## Homo sapiens ERO1A, ERO1-like protein alpha (entries 1 to 242 of 1214)

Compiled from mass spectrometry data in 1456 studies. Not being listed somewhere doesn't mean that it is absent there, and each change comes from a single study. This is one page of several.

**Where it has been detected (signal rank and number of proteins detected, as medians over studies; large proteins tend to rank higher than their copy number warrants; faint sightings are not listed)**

intestinal organoid monolayers (Homo sapiens with microbial community) | no. 73 of 6300 (1 study)
placenta barrier model | no. 84 of 7000 (1 study)
HPAF-II cells | no. 55 of 2700 (3 studies, 52 to 160)
bronchial epithelial cells (Homo sapiens with Severe acute respiratory syndrome-related coronavirus) | no. 83 of 5400 (1 study)
bronchial epithelial cells (Homo sapiens with Severe acute respiratory syndrome coronavirus 2) | no. 86 of 5400 (1 study)
intestinal epithelial cell monolayers | no. 100 of 5500 (1 study)
CFPAC-1 cells | no. 83 of 2300 (1 study)
SU.86.86 cells | no. 170 of 7900 (1 study)
ABC-1 cells | no. 120 of 3300 (1 study)
mammary epithelial and breast cancer cell lines | no. 140 of 4300 (1 study)
enteroids | no. 170 of 6300 (1 study)
organotypic epidermis | no. 180 of 6700 (1 study)
prostate cancer organoids | no. 200 of 7100 (1 study)
H441 cells | no. 200 of 7600 (3 studies, 200 to 440)
pancreatic cancer cell lines | no. 140 of 3500 (1 study)
HBLAK cells | no. 120 of 2400 (1 study)
metastatic pancreatic ductal adenocarcinoma tumor | no. 210 of 7000 (1 study)
3D intestinal model (Homo sapiens with Entamoeba histolytica) | no. 95 of 1200 (1 study)
NCI-H1568 cells | no. 240 of 7200 (1 study)
3D intestinal model | no. 93 of 1100 (1 study)
HepAD38 cells | no. 190 of 4400 (1 study)
HCC827 cells | no. 200 of 4500 (2 studies, 190 to 200)
patient-derived tumoroids | no. 240 of 6600 (1 study)
jejunal enteroids | no. 250 of 6700 (1 study)
N/TERT-1 keratinocytes | no. 250 of 6900 (1 study)
interventricular septum | no. 230 of 5400 (1 study)
pancreatic tumor epithelium | no. 170 of 3200 (1 study)
BxPC-3 cells | no. 180 of 3300 (3 studies, 180 to 310)
1411H cells | no. 150 of 2100 (1 study)
choroid plexus organoids | no. 290 of 6300 (1 study)
VM-Cub-1 cells | no. 180 of 2400 (1 study)
EA.hy926 cells | no. 330 of 7900 (2 studies, 250 to 420)
monocytes (Homo sapiens with Zika virus) | no. 200 of 2800 (1 study)
buccal epithelial cells | no. 82 of 440 (1 study)
CD4+ CAR-T cells | no. 280 of 5100 (1 study)
KYSE-270 cells | no. 360 of 8300 (1 study)
amnion | no. 180 of 2100 (1 study)
vagina (microbial community with Homo sapiens) | no. 93 of 520 (1 study)
urothelial tumor cells | no. 260 of 3700 (1 study)
skin organoid epidermis | no. 350 of 7100 (1 study)
PC-3 cells | no. 320 of 5800 (10 studies, middle half 300 to 340)
Calu-3 cells | no. 370 of 7400 (2 studies, 320 to 410)
Capan-2 cells | no. 260 of 3700 (2 studies, 210 to 310)
MFM223 and MDA-MB-231 cells | no. 360 of 6900 (1 study)
KM12SM cells | no. 370 of 6700 (1 study)
maternal-fetal contact region | no. 160 of 1200 (1 study)
451Lu cells | no. 280 of 4000 (1 study)
SCC-25 cells | no. 260 of 3300 (1 study)
endometrial organoids | no. 150 of 1100 (1 study)
KM12C cells | no. 380 of 6800 (1 study)
BPH1 cells | no. 180 of 1600 (1 study)
MKN45 cells | no. 240 of 2400 (1 study)
Calu-3 cells (Homo sapiens with Severe acute respiratory syndrome coronavirus 2) | no. 410 of 7400 (4 studies, 240 to 1400)
VL-17A cells | no. 380 of 6100 (1 study)
RC-K8 cells | no. 440 of 7800 (1 study)
urothelial cells (Homo sapiens with BK polyomavirus) | no. 440 of 7500 (1 study)
macrophages | no. 300 of 3600 (2 studies, 170 to 440)
CuFi-5 cells | no. 310 of 3700 (1 study)
PL45 cells | no. 260 of 2500 (1 study)
SNU-423 cells | no. 420 of 6600 (1 study)
TT cells | no. 470 of 8100 (1 study)
CD8+ T cell clones | no. 280 of 2800 (1 study)
astrocytes (Homo sapiens with Human immunodeficiency virus 1 with Severe acute respiratory syndrome coronavirus 2) | no. 390 of 5600 (1 study)
PEO1 cells | no. 420 of 6300 (1 study)
Hep3B2.1-7 cells | no. 440 of 6600 (1 study)
ARPE-19 cells | no. 440 of 6600 (2 studies, 300 to 580)
RERF-LC-KJ cells | no. 310 of 3300 (1 study)
pancreatic tumor | no. 380 of 5100 (4 studies, 220 to 660)
sputum | no. 230 of 1800 (3 studies, 200 to 360)
urothelial cells | no. 470 of 7500 (1 study)
low-density neutrophils | no. 310 of 3200 (1 study)
JJN-3 cells | no. 500 of 8400 (1 study)
LP-1 cells | no. 500 of 8100 (1 study)
saliva (microbial community with Homo sapiens) | no. 180 of 1100 (1 study)
OECM-1 cells | no. 450 of 6700 (1 study)
limbal epithelial stem cells | no. 350 of 4100 (1 study)
Tig120 fibroblasts | no. 330 of 3500 (1 study)
urothelial tumoroids | no. 350 of 3800 (1 study)
colorectal cancer organoids | no. 380 of 4600 (4 studies, 220 to 910)
OE19 cells | no. 320 of 3200 (1 study)
NCI-H2030 cells | no. 420 of 5600 (2 studies, 420 to 440)
HPNE cells | no. 400 of 4900 (1 study)
iPSC-derived endothelial cells | no. 470 of 6700 (1 study)
BT-20 cells | no. 440 of 6000 (2 studies, 290 to 600)
PSN1 cells | no. 540 of 8900 (1 study)
paraganglioma | no. 340 of 3500 (1 study)
pancreatic β-like cell spheroids | no. 280 of 2400 (1 study)
SaOS-2 cells | no. 420 of 5400 (2 studies, 320 to 520)
low-grade serous ovarian cancer cells | no. 340 of 3400 (1 study)
bladder cancer cell lines | no. 410 of 4900 (1 study)
liver metastasis | no. 490 of 7000 (1 study)
gingival crevicular fluid (Homo sapiens with microbial community) | no. 290 of 2500 (1 study)
DKFZ-BT40 cells | no. 450 of 5600 (1 study)
CD8+ CAR-T cells | no. 470 of 6400 (1 study)
OE33 cells | no. 400 of 4600 (2 studies, 360 to 440)
astrocytes (Homo sapiens with Severe acute respiratory syndrome coronavirus 2) | no. 450 of 5600 (1 study)
bronchial epithelial cells | no. 360 of 3600 (2 studies, 90 to 640)
activated CD4+ T cells | no. 360 of 3400 (1 study)
Panc 10.05 cells | no. 450 of 5500 (1 study)
exocrine pancreas | no. 460 of 5800 (2 studies, 420 to 510)
NCH82 cells | no. 310 of 2600 (1 study)
saliva | no. 160 of 640 (14 studies, middle half 100 to 190)
EBC-1 cells | no. 430 of 5000 (2 studies, 240 to 630)
HCC1937 cells | no. 390 of 4100 (1 study)
COR-L24 cells | no. 570 of 8500 (1 study)
low-grade serous ovarian carcinoma cell lines | no. 460 of 5500 (1 study)
pancreatic ductal adenocarcinoma xenograft (Homo sapiens with Mus musculus) | no. 330 of 2800 (1 study)
SCaBER cells | no. 460 of 5400 (1 study)
RH36 cells | no. 410 of 4300 (1 study)
NUGC-4 cells | no. 310 of 2300 (1 study)
pleura | no. 480 of 5500 (1 study)
HSMM-C3 cells | no. 410 of 4100 (1 study)
1321N1 cells | no. 670 of 11000 (1 study)
myospheres | no. 330 of 2500 (1 study)
hTERT-BJ-5ta fibroblasts | no. 330 of 2300 (1 study)
gastric cancer cell lines | no. 590 of 7500 (1 study)
esophagus | no. 360 of 2800 (6 studies, 110 to 640)
HBEC3-KT cells | no. 460 of 4600 (1 study)
lymphoma cell lines | no. 650 of 9100 (1 study)
uterine fluid | no. 340 of 2400 (1 study)
mature monocyte-derived dendritic cells (Homo sapiens with human herpesvirus 1) | no. 420 of 3800 (1 study)
LM3 cells | no. 500 of 5300 (1 study)
N/TERT keratinocytes | no. 470 of 4700 (1 study)
blood neutrophils | no. 410 of 3500 (10 studies, middle half 350 to 480)
tumor pericytes | no. 520 of 5600 (1 study)
prostate tumor orthograft (Homo sapiens with Mus musculus) | no. 380 of 3000 (1 study)
sonicate fluid | no. 370 of 2700 (1 study)
ERα-CALUX cells | no. 480 of 4700 (1 study)
cervix | no. 150 of 460 (1 study)
HPAC cells | no. 470 of 4300 (2 studies, 420 to 510)
microglia | no. 610 of 7200 (1 study)
LS180 cells | no. 750 of 11000 (1 study)
THP-1 macrophages (Homo sapiens with Vaccinia virus) | no. 610 of 7200 (1 study)
epidermal keratinocytes | no. 330 of 2100 (2 studies, 150 to 510)
HT-1080 cells | no. 510 of 5000 (5 studies, 190 to 610)
HepG2 cells | no. 560 of 5800 (21 studies, middle half 380 to 950)
proximal tubular epithelial cells | no. 580 of 6400 (1 study)
pancreatic cancer cells | no. 580 of 6300 (3 studies, 180 to 930)
pheochromocytoma cells | no. 440 of 3600 (1 study)
monocyte-derived mature dendritic cells (Homo sapiens with Human alphaherpesvirus 1) | no. 460 of 3900 (1 study)
cultured cancer cells | no. 670 of 8300 (1 study)
blood outgrowth endothelial cells | no. 670 of 8300 (1 study)
luminal progenitor cells | no. 560 of 5800 (1 study)
T cells | no. 450 of 3700 (7 studies, 220 to 1200)
lymphoblastoid cells | no. 450 of 3600 (2 studies, 340 to 550)
Huh7 cells (Homo sapiens with SARS coronavirus) | no. 600 of 6500 (1 study)
RD cells | no. 660 of 7700 (2 studies, 370 to 950)
JHOC-5 cells | no. 620 of 6900 (2 studies, 570 to 680)
mature monocyte-derived dendritic cells (Homo sapiens with human herpesvirus 2) | no. 470 of 3800 (1 study)
kidney tubular epithelial cells | no. 730 of 9200 (1 study)
EGI-1 cells | no. 580 of 5800 (1 study)
iPSC-derived astrocytes | no. 630 of 6800 (4 studies, 320 to 2700)
GAMG cells | no. 640 of 7000 (2 studies, 200 to 1100)
monocyte-derived mature dendritic cells (Homo sapiens with Human alphaherpesvirus 2) | no. 480 of 3900 (1 study)
memory T cells | no. 580 of 5500 (1 study)
U2OS cells | no. 560 of 5200 (18 studies, middle half 460 to 730)
SW1990 cells | no. 660 of 7000 (1 study)
monocyte-derived mature dendritic cells | no. 490 of 3900 (1 study)
ME-1 cells | no. 600 of 5800 (1 study)
AsPC-1 cells | no. 500 of 4000 (3 studies, 390 to 540)
PeTa cells | no. 480 of 3700 (1 study)
keratinocytes | no. 510 of 4100 (6 studies, 340 to 1500)
mature monocyte-derived dendritic cells | no. 490 of 3800 (1 study)
RD cells (Homo sapiens with Enterovirus A71) | no. 410 of 2600 (1 study)
CD4+CCR6+ T cells | no. 570 of 5000 (1 study)
gingiva | no. 310 of 1400 (1 study)
lung microvascular endothelial cells | no. 550 of 4600 (1 study)
NBL-S cells | no. 510 of 3900 (1 study)
granulosa cells | no. 510 of 4000 (4 studies, 400 to 690)
cholangiocytes | no. 700 of 7500 (1 study)
OPM-2 cells | no. 740 of 8100 (1 study)
Caco-2 cells | no. 550 of 4500 (7 studies, 180 to 1300)
A2780 cells | no. 640 of 6100 (4 studies, 530 to 1000)
QH cells | no. 490 of 3500 (1 study)
OMM2.3 cells | no. 470 of 3300 (1 study)
HK-2 cells (Homo sapiens with Severe acute respiratory syndrome coronavirus 2) | no. 550 of 4300 (1 study)
BT12 cells | no. 400 of 2400 (1 study)
LX-2 cells | no. 710 of 7300 (2 studies, 590 to 840)
fibroblasts (Homo sapiens with human cytomegalovirus) | no. 680 of 6600 (1 study)
HFF-1 cells (Homo sapiens with Human betaherpesvirus 5) | no. 600 of 5100 (1 study)
HMC3 cells | no. 760 of 8100 (2 studies, 560 to 950)
LM2 cells | no. 720 of 7400 (1 study)
dermal lymphatic endothelial cells | no. 570 of 4600 (1 study)
SCC13 cells | no. 560 of 4400 (1 study)
HLE-B3 cells | no. 580 of 4600 (1 study)
lung adenocarcinoma cells | no. 640 of 5600 (3 studies, 230 to 710)
trophectoderm stem cells | no. 460 of 3000 (1 study)
foreskin fibroblasts | no. 460 of 3000 (3 studies, 410 to 1200)
WI-38 cells | no. 430 of 2500 (1 study)
iPSC-derived retinal pigment epithelium | no. 740 of 7600 (1 study)
iPSC-derived midbrain dopaminergic neurons | no. 700 of 6800 (2 studies, 510 to 900)
fibroblasts | no. 650 of 5700 (6 studies, 470 to 1400)
endometrium | no. 540 of 4000 (1 study)
lentoid bodies | no. 800 of 8700 (1 study)
peripheral blood AML blasts | no. 640 of 5500 (1 study)
DKFZ-BT66 cells | no. 660 of 5700 (1 study)
HFF-1 cells (Homo sapiens with Monkeypox virus) | no. 480 of 3000 (1 study)
HUVEC | no. 670 of 6000 (7 studies, 460 to 1700)
AGS cells | no. 630 of 5300 (3 studies, 440 to 750)
hepatic stellate cells | no. 700 of 6400 (1 study)
pancreatic islets | no. 600 of 4700 (3 studies, 570 to 990)
SK-MEL-147 cells | no. 780 of 8000 (1 study)
OCI-Ly1 cells | no. 780 of 7900 (1 study)
MKN cells | no. 420 of 2200 (1 study)
monocyte-derived macrophages | no. 550 of 3900 (10 studies, middle half 400 to 780)
NCI-H1975 cells | no. 660 of 5500 (2 studies, 620 to 700)
BT40 cells | no. 610 of 4600 (1 study)
SQ20B cells | no. 510 of 3200 (1 study)
pancreatic duct-like organoids | no. 580 of 4200 (1 study)
coronary artery smooth muscle cells | no. 540 of 3600 (2 studies, 440 to 650)
neutrophils | no. 490 of 2900 (5 studies, 240 to 550)
MDA-MB-231 cells | no. 580 of 4100 (40 studies, middle half 370 to 800)
3D bone model | no. 530 of 3300 (1 study)
ovarian carcinoma | no. 610 of 4400 (1 study)
retinal pigment epithelium | no. 770 of 7100 (1 study)
T-ALL cells | no. 630 of 4800 (2 studies, 300 to 960)
OVCAR-3 cells | no. 790 of 7300 (3 studies, 760 to 1100)
DLD-1 cells | no. 630 of 4600 (7 studies, 450 to 1200)
NCI-H929 cells | no. 850 of 8500 (1 study)
head and neck squamous cell carcinoma tumor | no. 890 of 9200 (1 study)
SK-MEL-2 cells | no. 760 of 6600 (1 study)
H1975 cells | no. 520 of 3000 (1 study)
peripheral blood leukemia cells | no. 710 of 5600 (3 studies, 690 to 1000)
hCMEC/D3 cells | no. 700 of 5500 (2 studies, 530 to 870)
SNU-C5 cells (Homo sapiens with Escherichia coli) | no. 910 of 9100 (1 study)
KM12L4a cells | no. 720 of 5600 (1 study)
MDA-MB-415 cells | no. 610 of 4000 (1 study)
liver sinusoidal endothelial cells | no. 790 of 6800 (1 study)
BE(2)-C cells | no. 710 of 5400 (2 studies, 520 to 900)
OV231 cells | no. 820 of 7200 (1 study)
colorectal tumor | no. 610 of 4000 (5 studies, 410 to 1200)
dental pulp stem cells | no. 640 of 4400 (1 study)
NCI-H660 cells | no. 940 of 9500 (1 study)
LS1034 cells | no. 860 of 7900 (1 study)
RCC4 cells | no. 770 of 6300 (1 study)
intracellular in epithelial cells (Pseudomonas aeruginosa with Homo sapiens) | no. 630 of 4200 (1 study)
SK-N-BE(2) cells | no. 780 of 6600 (2 studies, 630 to 940)
HCCLM3 cells | no. 740 of 5800 (1 study)
fibroblasts (Homo sapiens with Murine respirovirus) | no. 830 of 7300 (1 study)
HL-60 cells | no. 710 of 5400 (5 studies, 420 to 1600)
myoblasts | no. 500 of 2700 (2 studies, 310 to 700)
lung tumor | no. 670 of 4700 (5 studies, 310 to 1200)